**Surface-exposed proteins of resting Aspergillus fumigatus conidia**

Resting asexual spores (conidia) of the pulmonary pathogen Aspergillus fumigatus were harvested from potato dextrose agar grown at 37 °C. The intact spores were digested with trypsin for a few minutes, which cuts off peptides from proteins exposed on the spore surface. The released peptides, the surface-associated proteome or surfome, were identified by mass spectrometry. The spores' outer layer is made of hydrophobin rodlets over a layer of DHN-melanin.

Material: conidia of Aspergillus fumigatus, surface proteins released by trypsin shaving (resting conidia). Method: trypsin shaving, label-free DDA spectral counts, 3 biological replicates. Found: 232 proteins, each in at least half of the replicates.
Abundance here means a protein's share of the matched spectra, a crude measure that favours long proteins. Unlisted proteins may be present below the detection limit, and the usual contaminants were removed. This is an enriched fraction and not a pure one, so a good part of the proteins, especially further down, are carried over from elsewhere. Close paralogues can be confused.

Dipeptidyl-peptidase 5 (AFUA_2G09030): 97000 ppm; Class I hydrophobin 1 (rodA): 68000 ppm; Laccase abr2 (abr2): 53000 ppm; chitinase (AFUA_3G07160): 32000 ppm; Glycosyl hydrolase, putative (AFUA_2G00680): 29000 ppm; Alkaline phosphatase (AFUA_2G03110): 28000 ppm; Dihydrolipoyl dehydrogenase (AFUA_2G02100): 22000 ppm; Uncharacterized protein (AFUA_4G09310): 22000 ppm; GPI anchored protein, putative (AFUA_4G09600): 21000 ppm; Uncharacterized protein (AFUA_1G13670): 19000 ppm; Alpha-1,2-mannosidase family protein, putative (AFUA_1G10790): 19000 ppm; Multicopper oxidase abr1 (abr1): 19000 ppm; FAD-linked oxidoreductase fmqD (fmqD): 18000 ppm; Probable mannosyl-oligosaccharide alpha-1,2-mannosidase 1B (mns1B): 18000 ppm; Exo-beta-1,3-glucanase Exg0 (AFUA_1G14450): 17000 ppm; Probable dipeptidyl peptidase 4 (dpp4): 15000 ppm; Probable beta-glucosidase A (bglA): 14000 ppm; Probable beta-glucosidase F (bglF): 13000 ppm; Conidial surface nicotinamide adenine dinucleotide glycohydrolase nadA (nadA): 13000 ppm; Conidiation-specific protein (Con-10), putative (AFUA_6G03210): 13000 ppm; Probable alpha/beta-glucosidase agdC (CNMCM8927_002311): 11000 ppm; N-acetylglucosaminylphosphatidylinositol deacetylase (AFUA_8G00630): 11000 ppm; Vacuolar protease A (pep2): 11000 ppm; Alkaline protease 1 (alp1): 10000 ppm; BYS1 domain protein, putative (AFUA_5G01990): 8700 ppm.
Thioredoxin reductase, putative (AFUA_5G03540): 8700 ppm; SMP-30/Gluconolactonase/LRE-like region domain-containing protein (AFUA_8G01980): 8600 ppm; 6-phosphogluconolactonase (AFUA_2G05240): 8100 ppm; feruloyl esterase (AFUA_5G02040): 8000 ppm; Neutral protease 2 homolog AFUA_4G13750 (AFUA_4G13750): 7800 ppm; SnoaL-like domain-containing protein (AFUA_4G09280): 7400 ppm; Cytochrome b-c1 complex subunit Rieske, mitochondrial (AFUA_5G10610): 6100 ppm; Amidase, putative (AFUA_5G10490): 5600 ppm; Allergen Asp f 4 (AFUA_2G03830): 5600 ppm; Alkaline protease 2 (alp2): 5500 ppm; Catalase B (catB): 5300 ppm; Alpha-mannosidase (AFUA_3G08200): 5100 ppm; Elongation factor 1-alpha (IFM46972_08365): 4900 ppm; tripeptidyl-peptidase II (ALT_1866): 4800 ppm; adenosine deaminase (AFUA_3G15090): 4800 ppm; Beta-hexosaminidase (AFUA_8G05020): 4800 ppm; Sterigmatocystin 8-O-methyltransferase (ALT_6187): 4500 ppm; ATP synthase subunit beta (AFUA_5G10550): 4300 ppm; Actin, gamma (ABL_03994): 4200 ppm; Conserved lysine-rich protein, putative (AFUA_4G12450): 4100 ppm; FAD-dependent oxygenase, putative (AFUA_3G00840): 4100 ppm; Xylosidase/arabinosidase, putative (AFUA_2G04480): 4100 ppm; Glucooligosaccharide oxidase, putative (AFUA_6G14340): 3900 ppm; Exo-beta-1,3-glucanase, putative (AFUA_6G13270): 3900 ppm; Glutamate carboxypeptidase, putative (AFUA_1G03740): 3700 ppm.
Glucan endo-1,3-beta-glucosidase BGN13.1 (ALT_2014): 3600 ppm; glucan 1,3-beta-glucosidase (AFUA_1G11460): 3600 ppm; ATP synthase subunit alpha (Aud_009183): 3400 ppm; ASF1 like histone chaperone family protein (ABL_01656): 3400 ppm; 40S ribosomal protein S3 (Aud_010453): 3400 ppm; chitinase (AFUA_7G05140): 3400 ppm; Non-histone chromosomal protein 6 (ALT_1633): 3300 ppm; Calcofluor white hypersensitive protein (Aud_003276): 3300 ppm; 60S ribosomal protein L4-B (ALT_6222): 3100 ppm; Superoxide dismutase (Aud_005974): 3100 ppm; glucan 1,3-beta-glucosidase (ALT_8732): 3100 ppm; Heat shock 70 kDa protein (Aud_010276): 3000 ppm; Prenylcysteine lyase, putative (AFUA_3G09330): 3000 ppm; Nucleoside diphosphate kinase (ndk1): 3000 ppm; Extracellular protein, putative (AFUA_6G10930): 2900 ppm; O-methyltransferase xanE (xanE): 2800 ppm; Elongation factor 1-beta (AFUA_1G11190): 2800 ppm; Probable arabinan endo-1,5-alpha-L-arabinosidase C (abnC): 2700 ppm; Enolase (enoA): 2700 ppm; Uncharacterized protein (AFUA_3G09990): 2700 ppm; Exo-beta-1,3-glucanase, putative (AFUA_3G07520): 2700 ppm; GmrSD restriction endonucleases C-terminal domain-containing protein (AFUA_5G01420): 2700 ppm; Neutral ceramidase (AFUA_1G06470): 2600 ppm; Glutaminase GtaA (ALT_2056): 2600 ppm; Sphingolipid long chain base-responsive protein PIL1 (ALT_0710): 2500 ppm.
60S ribosomal protein L12 (Aud_010663): 2500 ppm; Cell wall protein, putative (AFUA_3G01130): 2500 ppm; ATP synthase subunit beta (ALT_6873): 2400 ppm; Secreted glycosidase ARB_07629 (CNMCM8927_008223): 2300 ppm; Glyceraldehyde-3-phosphate dehydrogenase (CNMCM8927_001223): 2300 ppm; Ubiquitin 3 binding protein But2 C-terminal domain-containing protein (AFUA_2G12680): 2300 ppm; Uncharacterized protein (ALT_7913): 2300 ppm; Glucan endo-1,3-beta-D-glucosidase 1 (ALT_8678): 2300 ppm; Aspergillopepsin-2 (CNMCM8927_003904): 2300 ppm; Uncharacterized protein (AFUA_5G09530): 2200 ppm; Thioredoxin (ALT_6943): 2200 ppm; Uncharacterized protein (AFUA_6G10450): 2200 ppm; Cofilin (AFUA_5G10570): 2200 ppm; Histone H4 (hhfA): 2100 ppm, detected in 2 of 3; Probable carboxypeptidase AFUA_6G06800 (AFUA_6G06800): 2100 ppm; tripeptidyl-peptidase II (ALT_4958): 2100 ppm; Probable glucan endo-1,3-beta-glucosidase eglC (eglC): 2100 ppm; FK506-binding protein 1A (fpr1A): 2000 ppm; Probable quinate permease (AFUA_3G14170): 2000 ppm; Heat shock protein 90 (ALT_6324): 2000 ppm; aspartyl aminopeptidase (IFM53868_08601): 2000 ppm; chitinase (IFM46972_03239): 1900 ppm; PH domain-containing protein (ALT_5690): 1900 ppm, detected in 2 of 3; Cysteine-rich secreted protein (IFM46972_03400): 1900 ppm; Methyltransferase psoC (psoC): 1800 ppm.
Heat shock protein Awh11, putative (AFUA_1G17370): 1800 ppm; Uncharacterized protein (AFUA_2G05635): 1800 ppm; Histone H2B (htb1): 1700 ppm; Extracellular matrix protein, putative (AFUA_8G05410): 1700 ppm; 60S ribosomal protein L14-A (Aud_005022): 1700 ppm; Elongation factor 2 (AFUA_2G13530): 1700 ppm; Probable glucan 1,3-beta-glucosidase A (exgA): 1600 ppm; Phosphatidylserine decarboxylase family protein (AFUA_6G00260): 1600 ppm; Glucose repressible protein Grg1, putative (AFUA_5G14210): 1600 ppm; Telomere and ribosome associated protein Stm1, putative (AFUA_3G10920): 1600 ppm; Cytosolic Cu/Zn superoxide dismutase, putative (AFUA_1G11640): 1500 ppm; Probable alpha/beta-glucosidase agdC (agdC): 1500 ppm, detected in 2 of 3; Glucoamylase (AFUA_2G00690): 1500 ppm, detected in 2 of 3; Uncharacterized protein (AFUA_4G01030): 1500 ppm; Ubiquitin 3 binding protein But2 C-terminal domain-containing protein (AFUA_7G00370): 1400 ppm; Mannitol-1-phosphate 5-dehydrogenase (ALT_3994): 1400 ppm; Transglycosylase SLT domain-containing protein (AFUA_6G04690): 1400 ppm; NACHT domain protein (AFUA_1G01490): 1400 ppm; Glutaminase GtaA (AFUA_3G07030): 1400 ppm; Glutathione S-transferase-like protein tpcF (tpcF): 1400 ppm; alpha-1,2-Mannosidase (ALT_7825): 1300 ppm; Ser/Thr protein phosphatase family (AFUA_3G04160): 1300 ppm; 3',5'-cyclic-nucleotide phosphodiesterase (Aud_008078): 1300 ppm; Eukaryotic translation initiation factor 5A (ALT_8693): 1300 ppm, detected in 2 of 3; Thioredoxin domain-containing protein (Aud_004382): 1300 ppm, detected in 2 of 3.
Uncharacterized protein (IFM60648_00421): 1300 ppm; Aldehyde dehydrogenase (IFM46972_03422): 1300 ppm, detected in 2 of 3; Aconitate hydratase, mitochondrial (acoA): 1300 ppm, detected in 2 of 3; 5-methyltetrahydropteroyltriglutamate--homocysteine S-methyltransferase (AFUA_4G07360): 1200 ppm; D-arabinitol 2-dehydrogenase [ribulose-forming] (IFM60648_02488): 1200 ppm; Cell wall protein (Aud_003120): 1200 ppm, detected in 2 of 3; ATP synthase subunit H, mitochondrial (ALT_1722): 1200 ppm, detected in 2 of 3; 60S ribosomal protein L26-1 (Aud_004293): 1100 ppm, detected in 2 of 3; Deoxyuridine 5'-triphosphate nucleotidohydrolase (IFM46972_11069): 1100 ppm; Cupin domain protein (AFUA_2G00967): 1100 ppm; 60S ribosomal protein L2 (ALT_6424): 1100 ppm; Phosphatidylglycerol/phosphatidylinositol transfer protein (npc2): 1100 ppm, detected in 2 of 3; 40S ribosomal protein S27 (IFM46972_02011): 1100 ppm; Cell wall glucanase (Scw4), putative (AFUA_6G12380): 1100 ppm; Uncharacterized protein (ALT_5700): 1100 ppm; ATP-dependent RNA helicase eIF4A (ALT_1939): 1100 ppm; Alpha-1,2-mannosidase family protein (AFUA_5G10520): 1100 ppm; VWFA domain-containing protein (ALT_5496): 1100 ppm; Aspartate--tRNA ligase, cytoplasmic (AFUA_2G02590): 1100 ppm; 10 kDa heat shock protein (Aud_004340): 1000 ppm; Probable alpha-galactosidase D (aglD): 1000 ppm; PLC-like phosphodiesterase (AFUA_1G05270): 1000 ppm; Putative 60S ribosomal protein L21 (IFM46972_02043): 970 ppm; FAD/FMN-containing isoamyl alcohol oxidase MreA (AFUA_6G03620): 970 ppm; 60S ribosomal protein L11 (Aud_007588): 970 ppm.
Plasma membrane ATPase (ALT_2000): 960 ppm, detected in 2 of 3; Citrate synthase (Aud_006396): 940 ppm; ATP-dependent DNA helicase CHL1 (ALT_2185): 940 ppm; Probable cutinase 1 (AFUA_2G09380): 940 ppm, detected in 2 of 3; Uncharacterized protein (IFM60648_08378): 910 ppm, detected in 2 of 3; Histone chaperone domain-containing protein (AFUA_2G14330): 890 ppm; Putative acyl-CoA-binding protein (Aud_001068): 870 ppm; Peptidyl-prolyl cis-trans isomerase (AFUA_3G07430): 870 ppm; DUF1996 domain-containing protein (AFUA_5G02950): 870 ppm; RNP domain protein (AFUA_6G12300): 860 ppm; Leucine aminopeptidase 1 (lap1): 850 ppm; Uncharacterized RNA-binding protein C25G10.01 (ALT_3110): 840 ppm; Phosphoglucomutase (CNMCM8927_001128): 840 ppm; PH domain protein (AFUA_6G07910): 820 ppm; NAD dependent epimerase/dehydratase (AFUA_6G13740): 810 ppm, detected in 2 of 3; Histone H3 (hhtA): 810 ppm, detected in 2 of 3; Glycosyl hydrolase, putative (AFUA_4G00390): 800 ppm; RNP domain protein (AFUA_5G07120): 800 ppm; DUF6699 domain-containing protein (IFM60648_08792): 760 ppm; Acetyl-CoA acetyltransferase erg10B, cytosolic (erg10B): 750 ppm; Meiotically up-regulated gene 157 protein (IFM46972_03756): 740 ppm; PH domain-containing protein (CNMCM8927_000653): 740 ppm, detected in 2 of 3; beta-N-acetylhexosaminidase (AFUA_2G00640): 730 ppm; Endonuclease (ALT_4150): 720 ppm; Ras GTPase Rab11, putative (Aud_010790): 700 ppm, detected in 2 of 3.
Protein disulfide-isomerase (IFM46972_09828): 700 ppm, detected in 2 of 3; Vacuolar aminopeptidase 1 (Aud_006420): 700 ppm, detected in 2 of 3; Elongation factor 1-gamma 1 (ALT_0895): 700 ppm, detected in 2 of 3; Formate dehydrogenase (IFM53868_08766): 700 ppm, detected in 2 of 3; Cell wall mannoprotein 1 (AFUA_4G03240): 700 ppm, detected in 2 of 3; Acetyl-coenzyme A synthetase (AFUA_4G11080): 700 ppm, detected in 2 of 3; General amino-acid permease GAP1 (Aud_009880): 690 ppm; Methyltransferase domain-containing protein (IFM60648_03713): 690 ppm, detected in 2 of 3; Catalase-peroxidase (katG): 690 ppm, detected in 2 of 3; Zinc-containing alcohol dehydrogenase, putative (AFUA_4G08240): 690 ppm, detected in 2 of 3; Probable electron transfer flavoprotein subunit alpha (CNMCM8927_004929): 690 ppm, detected in 2 of 3; Dienelactone hydrolase family protein (AFUA_6G12740): 670 ppm, detected in 2 of 3; Ribosomal protein S15 (Aud_000984): 670 ppm, detected in 2 of 3; 14-3-3 protein (Aud_000447): 610 ppm, detected in 2 of 3; NADH-quinone oxidoreductase Pst2, putative (AFUA_1G02820): 590 ppm, detected in 2 of 3; ADP/ATP translocase (ALT_8573): 580 ppm; Long-chain-fatty-acid--CoA ligase 1 (ALT_4054): 580 ppm, detected in 2 of 3; Cytochrome b-c1 complex subunit 2, mitochondrial (Aud_006398): 580 ppm, detected in 2 of 3; Uncharacterized protein (ALT_1086): 580 ppm, detected in 2 of 3; ATP synthase subunit 4 (IFM46972_05644): 580 ppm, detected in 2 of 3; PLC-like phosphodiesterase (ALT_8585): 560 ppm, detected in 2 of 3; Fatty acid activator Faa4, putative (AFUA_2G09910): 500 ppm; alcohol dehydrogenase (ALT_2781): 490 ppm; quinol--cytochrome-c reductase (ALT_8898): 490 ppm; histone deacetylase (ALT_4525): 490 ppm.
Isovaleryl-CoA dehydrogenase, mitochondrial (Aud_004323): 490 ppm, detected in 2 of 3; Lysine--tRNA ligase (ALT_0698): 490 ppm, detected in 2 of 3; Phosphoglycerate kinase (AFUA_1G10350): 480 ppm, detected in 2 of 3; 1,3-beta-glucanosyltransferase (ALT_4731): 470 ppm, detected in 2 of 3; Tubulin-specific chaperone A (IFM60648_01728): 470 ppm, detected in 2 of 3; KH domain RNA binding protein (Aud_000605): 470 ppm, detected in 2 of 3; Probable beta-glucosidase btgE (btgE): 470 ppm, detected in 2 of 3; Proteasome subunit alpha type (ABL_00903): 470 ppm, detected in 2 of 3; GTP-binding nuclear protein (IFM60648_08324): 470 ppm, detected in 2 of 3; 4-aminobutyrate aminotransferase (AFUA_5G06680): 450 ppm, detected in 2 of 3; Palmitoyl-protein thioesterase 1 (AFUA_3G14060): 450 ppm, detected in 2 of 3; Transcription factor RfeF, putative (AFUA_4G10200): 450 ppm, detected in 2 of 3; Vacuolar membrane protease (AFUA_1G05960): 450 ppm, detected in 2 of 3; Heat shock protein hsp88 (ALT_8010): 390 ppm, detected in 2 of 3; Uncharacterized protein PYUK71.03c (ALT_2873): 390 ppm, detected in 2 of 3; Ran exchange factor Prp20/Pim1, putative (AFUA_4G04740): 380 ppm, detected in 2 of 3; peptidylprolyl isomerase (ALT_4483): 370 ppm; DUF1774-domain-containing protein (Aud_002134): 370 ppm; 60S ribosomal protein L16 (ALT_8515): 370 ppm; alpha,alpha-trehalase (ALT_2441): 370 ppm; Elongation factor 1-alpha (AFUA_1G06390): 350 ppm, detected in 2 of 3; 1,3-beta-glucanosyltransferase gel1 (gel1): 340 ppm, detected in 2 of 3; Uncharacterized protein (CAN33_007450): 340 ppm, detected in 2 of 3; UNC93-like protein C922.05c (ALT_9357): 340 ppm, detected in 2 of 3; 60S ribosomal protein L12 (ALT_8751): 340 ppm, detected in 2 of 3.
Histone H2A (hta1): 340 ppm, detected in 2 of 3; Single-stranded DNA-binding protein RIM1, mitochondrial (Aud_006105): 340 ppm, detected in 2 of 3; Iron-sulfur cluster biogenesis chaperone, mitochondrial (CNMCM8927_003338): 340 ppm, detected in 2 of 3; Myosin-2 (CNMCM8927_002098): 340 ppm, detected in 2 of 3; Endoplasmic reticulum chaperone BiP (ALT_4418): 340 ppm, detected in 2 of 3; Succinate dehydrogenase assembly factor 2, mitochondrial (ALT_5751): 340 ppm, detected in 2 of 3; Conserved serine-rich protein (AFUA_3G10410): 340 ppm, detected in 2 of 3.

The rodlet hydrophobin RodA ranks near the top together with the laccases Abr1 and Abr2, which act late in DHN-melanin synthesis, consistent with the known layers of the spore wall. Much of the rest is secreted or wall-associated hydrolases: dipeptidyl peptidases, chitinase, glucanases, glucosidases and mannosidases. Some intracellular proteins, such as elongation factor 1-alpha and mitochondrial ATP synthase, also appear, as is common in shaving experiments.